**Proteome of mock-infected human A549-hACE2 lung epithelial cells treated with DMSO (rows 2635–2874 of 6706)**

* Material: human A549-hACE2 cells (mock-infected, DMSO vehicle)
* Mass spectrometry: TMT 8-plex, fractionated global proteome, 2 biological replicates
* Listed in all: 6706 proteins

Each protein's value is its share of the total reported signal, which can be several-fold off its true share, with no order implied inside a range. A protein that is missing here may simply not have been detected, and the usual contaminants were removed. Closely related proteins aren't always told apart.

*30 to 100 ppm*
AAGAB (Alpha- and gamma-adaptin-binding protein p34); AAK1 (AP2-associated protein kinase 1); ABHD11 (sn-1-specific diacylglycerol lipase ABHD11); ABRAXAS2 (BRISC complex subunit Abraxas 2); ACTR1B (Beta-centractin); ADPGK (ADP-dependent glucokinase); AIFM2 (Ferroptosis suppressor protein 1); AKT1 (RAC-alpha serine/threonine-protein kinase); AMPD2 (AMP deaminase 2); ANAPC7 (Anaphase-promoting complex subunit 7); APOL2 (Apolipoprotein L2); APOOL (MICOS complex subunit MIC27); APTX (Aprataxin); ARFIP2 (Arfaptin-2); ARID1B (AT-rich interactive domain-containing protein 1B); ARID4B (AT-rich interactive domain-containing protein 4B); ARL6IP5 (PRA1 family protein 3); ATG3 (Ubiquitin-like-conjugating enzyme ATG3); ATP2C1 (Calcium-transporting ATPase type 2C member 1); ATP5ME (ATP synthase F(0) complex subunit e, mitochondrial); ATP5MG (ATP synthase F(0) complex subunit g, mitochondrial); ATP5MK (ATP synthase F(0) complex subunit k, mitochondrial); ATRN (Attractin); BAG1 (BAG family molecular chaperone regulator 1); BROX (BRO1 domain-containing protein BROX); C17orf75 (Protein Njmu-R1); C8orf82 (UPF0598 protein C8orf82); CARM1 (Histone-arginine methyltransferase CARM1); CCDC91 (Coiled-coil domain-containing protein 91); CDK12 (Cyclin-dependent kinase 12).
CDK2 (Cyclin-dependent kinase 2); CEP55 (Centrosomal protein of 55 kDa); CGGBP1 (CGG triplet repeat-binding protein 1); CHMP3 (Charged multivesicular body protein 3); CLGN (Calmegin); CMBL (Carboxymethylenebutenolidase homolog); CMTR1 (Cap-specific mRNA (nucleoside-2'-O-)-methyltransferase 1); COA6 (Cytochrome c oxidase assembly factor 6 homolog); COG1 (Conserved oligomeric Golgi complex subunit 1); COMMD4 (COMM domain-containing protein 4); COPS7B (COP9 signalosome complex subunit 7b); COX7A2L (Cytochrome c oxidase subunit 7A2-like, mitochondrial); CREB1 (Cyclic AMP-responsive element-binding protein 1); CREBBP (CREB-binding protein); CRKL (Crk-like protein); CSRP2 (Cysteine and glycine-rich protein 2); CTSA (Lysosomal protective protein); CWC22 (Pre-mRNA-splicing factor CWC22 homolog); DDX10 (Probable ATP-dependent RNA helicase DDX10); DDX28 (Probable ATP-dependent RNA helicase DDX28); DIMT1 (Dimethyladenosine transferase); DNAJB12 (DnaJ homolog subfamily B member 12); DPM1 (Dolichol-phosphate mannosyltransferase subunit 1); DPY19L1 (Protein C-mannosyl-transferase DPY19L1); DTX3L (E3 ubiquitin-protein ligase DTX3L); DUS2 (tRNA-dihydrouridine(20) synthase [NAD(P)+]-like); ECHDC1 (Ethylmalonyl-CoA decarboxylase); EIF2B2 (Translation initiation factor eIF2B subunit beta); EIF2B5 (Translation initiation factor eIF2B subunit epsilon); ELOA (Elongin-A).
ENOPH1 (Enolase-phosphatase E1); EXOSC1 (Exosome complex component CSL4); EXOSC2 (Exosome complex component RRP4); FAM98C (Protein FAM98C); FANCD2 (Fanconi anemia group D2 protein); FASTKD2 (FAST kinase domain-containing protein 2, mitochondrial); FMR1 (Fragile X messenger ribonucleoprotein 1); GABARAPL2 (Gamma-aminobutyric acid receptor-associated protein-like 2); GAR1 (H/ACA ribonucleoprotein complex subunit 1); GATAD2B (Transcriptional repressor p66-beta); GFUS (GDP-L-fucose synthase); GGH (Gamma-glutamyl hydrolase); GMFB (Glia maturation factor beta); GNPNAT1 (Glucosamine 6-phosphate N-acetyltransferase); GOLIM4 (Golgi integral membrane protein 4); GPC6 (Glypican-6); GSDME (Gasdermin-E); GSTZ1 (Maleylacetoacetate isomerase); GTF2E1 (General transcription factor IIE subunit 1); H1-2 (Histone H1.2); HDAC1 (Histone deacetylase 1); HLA-C (HLA class I histocompatibility antigen, C alpha chain); HMGA1 (High mobility group protein HMG-I/HMG-Y); HSP90AB2P (Putative heat shock protein HSP 90-beta 2); HSPE1 (10 kDa heat shock protein, mitochondrial); IAH1 (Isoamyl acetate-hydrolyzing esterase 1 homolog); IFT74 (Intraflagellar transport protein 74 homolog); IRF2BP2 (Interferon regulatory factor 2-binding protein 2); ITPRIP (Inositol 1,4,5-trisphosphate receptor-interacting protein); ITSN1 (Intersectin-1).
KIF15 (Kinesin-like protein KIF15); KPNA3 (Importin subunit alpha-4); LIN7C (Protein lin-7 homolog C); LLGL2 (LLGL scribble cell polarity complex component 2); LPGAT1 (Acyl-CoA:lysophosphatidylglycerol acyltransferase 1); LYPLAL1 (Lysophospholipase-like protein 1); MAD2L1 (Mitotic spindle assembly checkpoint protein MAD2A); MAK16 (Protein MAK16 homolog); MAP2K3 (Dual specificity mitogen-activated protein kinase kinase 3); MAP4K5 (Mitogen-activated protein kinase kinase kinase kinase 5); MARK2 (Serine/threonine-protein kinase MARK2); MED1 (Mediator of RNA polymerase II transcription subunit 1); MICAL3 ([F-actin]-monooxygenase MICAL3); MLH1 (DNA mismatch repair protein Mlh1); MLPH (Melanophilin); MOSPD2 (Motile sperm domain-containing protein 2); MRPL40 (Large ribosomal subunit protein mL40); MRPL48 (Large ribosomal subunit protein mL48); MRPS34 (Small ribosomal subunit protein mS34); MRPS35 (Small ribosomal subunit protein mS35); MRPS6 (Small ribosomal subunit protein bS6m); MSTO1 (Protein misato homolog 1); MTHFS (5-formyltetrahydrofolate cyclo-ligase); NCBP3 (Nuclear cap-binding protein subunit 3); NCOA4 (Nuclear receptor coactivator 4); NCOA5 (Nuclear receptor coactivator 5); NDUFA12 (NADH dehydrogenase [ubiquinone] 1 alpha subcomplex subunit 12); NDUFA2 (NADH dehydrogenase [ubiquinone] 1 alpha subcomplex subunit 2); NDUFA5 (NADH dehydrogenase [ubiquinone] 1 alpha subcomplex subunit 5); NDUFAF7 (Protein arginine methyltransferase NDUFAF7, mitochondrial).
NDUFB11 (NADH dehydrogenase [ubiquinone] 1 beta subcomplex subunit 11, mitochondrial); NDUFC2/NDUFC2-KCTD14 (NADH dehydrogenase [ubiquinone] 1 subunit C2); NDUFS4 (NADH dehydrogenase [ubiquinone] iron-sulfur protein 4, mitochondrial); NEPRO (Nucleolus and neural progenitor protein); NFKB1 (Nuclear factor NF-kappa-B p105 subunit); NFX1 (Transcriptional repressor NF-X1); NIPBL (Nipped-B-like protein); NOL7 (U3 small nucleolar RNA-associated protein NOL7); NOP9 (Nucleolar protein 9); NPM3 (Nucleoplasmin-3); NUP35 (Nucleoporin NUP35); NXN (Nucleoredoxin); ORC5 (Origin recognition complex subunit 5); PALS1 (Protein PALS1); PANK4 (4'-phosphopantetheine phosphatase); PDCL3 (Phosducin-like protein 3); PDPR (Pyruvate dehydrogenase phosphatase regulatory subunit, mitochondrial); PELP1 (Proline-, glutamic acid- and leucine-rich protein 1); PEX19 (Peroxisomal biogenesis factor 19); PHAX (Phosphorylated adapter RNA export protein); PIK3R4 (Phosphoinositide 3-kinase regulatory subunit 4); PIP4K2C (Phosphatidylinositol 5-phosphate 4-kinase type-2 gamma); PLIN2 (Perilipin-2); PLK1 (Serine/threonine-protein kinase PLK1); POLR2E (DNA-directed RNA polymerases I, II, and III subunit RPABC1); POLR2G (DNA-directed RNA polymerase II subunit RPB7); POLR2H (DNA-directed RNA polymerases I, II, and III subunit RPABC3); POLR3A (DNA-directed RNA polymerase III subunit RPC1); PON3 (Serum paraoxonase/lactonase 3); PPP1CA (Serine/threonine-protein phosphatase PP1-alpha catalytic subunit).
PPP1R13L (RelA-associated inhibitor); PPP3R1 (Calcineurin subunit B type 1); PPP4C (Serine/threonine-protein phosphatase 4 catalytic subunit); PPP4R1 (Serine/threonine-protein phosphatase 4 regulatory subunit 1); PRKACA (cAMP-dependent protein kinase catalytic subunit alpha); PRKAG1 (5'-AMP-activated protein kinase subunit gamma-1); PTGS2 (Prostaglandin G/H synthase 2); PTPN6 (Tyrosine-protein phosphatase non-receptor type 6); RAB35 (Ras-related protein Rab-35); RAB4A (Ras-related protein Rab-4A); RAB8A (Ras-related protein Rab-8A); RAB9A (Ras-related protein Rab-9A); RASA1 (Ras GTPase-activating protein 1); RBBP6 (E3 ubiquitin-protein ligase RBBP6); RBM22 (Pre-mRNA-splicing factor RBM22); RBM42 (RNA-binding protein 42); RBM8A (RNA-binding protein 8A); RCL1 (RNA 3'-terminal phosphate cyclase-like protein); RDH11 (Retinol dehydrogenase 11); RDH14 (Retinol dehydrogenase 14); RIMOC1 (RAB7A-interacting MON1-CCZ1 complex subunit 1); RNASEH2B (Ribonuclease H2 subunit B); RP2 (Protein XRP2); RPF2 (Ribosome production factor 2 homolog); RPL35 (Large ribosomal subunit protein uL29); RPL38 (Large ribosomal subunit protein eL38); RRP8 (Ribosomal RNA-processing protein 8); RUSF1 (RUS family member 1); SCO1 (Protein SCO1 homolog, mitochondrial); SH3GLB2 (Endophilin-B2).
SHANK2 (SH3 and multiple ankyrin repeat domains protein 2); SLC2A1 (Solute carrier family 2, facilitated glucose transporter member 1); SLC39A10 (Zinc transporter ZIP10); SMARCAD1 (SWI/SNF-related matrix-associated actin-dependent regulator of chromatin subfamily A containing DEAD/H box 1); SNAP29 (Synaptosomal-associated protein 29); SNRPD3 (Small nuclear ribonucleoprotein Sm D3); SNX3 (Sorting nexin-3); SPG21 (Maspardin); STX18 (Syntaxin-18); SURF4 (Surfeit locus protein 4); SURF6 (Surfeit locus protein 6); SYNGR2 (Synaptogyrin-2); SYNM (Synemin); TAF15 (TATA-binding protein-associated factor 2N); TBC1D13 (TBC1 domain family member 13); TCF25 (Ribosome quality control complex subunit TCF25); TCIRG1 (V-type proton ATPase 116 kDa subunit a 3); TEX10 (Testis-expressed protein 10); TFB2M (Dimethyladenosine transferase 2, mitochondrial); TFIP11 (Tuftelin-interacting protein 11); THEM6 (Protein THEM6); THOC3 (THO complex subunit 3); THOC5 (THO complex subunit 5); THOC6 (THO complex subunit 6); TIMM10 (Mitochondrial import inner membrane translocase subunit Tim10); TOR1AIP2 (Torsin-1A-interacting protein 2); TOR4A (Torsin-4A); TP53RK (EKC/KEOPS complex subunit TP53RK); TPMT (Thiopurine S-methyltransferase); TPX2 (Targeting protein for Xklp2).
TRA2A (Transformer-2 protein homolog alpha); TRIM47 (E3 ubiquitin-protein ligase TRIM47); TRIOBP (TRIO and F-actin-binding protein); TRMT6 (tRNA (adenine(58)-N(1))-methyltransferase non-catalytic subunit TRM6); TRUB1 (Pseudouridylate synthase TRUB1); TTC4 (Tetratricopeptide repeat protein 4); TXNDC12 (Thioredoxin domain-containing protein 12); TYMS (Thymidylate synthase); UBAP1 (Ubiquitin-associated protein 1); UBLCP1 (Ubiquitin-like domain-containing CTD phosphatase 1); UFC1 (Ubiquitin-fold modifier-conjugating enzyme 1); UPF2 (Regulator of nonsense transcripts 2); UROD (Uroporphyrinogen decarboxylase); USP3 (Ubiquitin carboxyl-terminal hydrolase 3); USP34 (Ubiquitin carboxyl-terminal hydrolase 34); UTP15 (U3 small nucleolar RNA-associated protein 15 homolog); WBP2 (WW domain-binding protein 2); WDR3 (WD repeat-containing protein 3); WDR36 (WD repeat-containing protein 36); WDR82 (WD repeat-containing protein 82); XPO4 (Exportin-4); XRCC4 (DNA repair protein XRCC4); YARS2 (Tyrosine--tRNA ligase, mitochondrial); YTHDF2 (YTH domain-containing family protein 2); YY1 (Transcriptional repressor protein YY1); ZC2HC1A (Zinc finger C2HC domain-containing protein 1A); ZCCHC8 (Zinc finger CCHC domain-containing protein 8); ZMYND8 (MYND-type zinc finger-containing chromatin reader ZMYND8); ZNF207 (BUB3-interacting and GLEBS motif-containing protein ZNF207); ZNRD2 (Protein ZNRD2).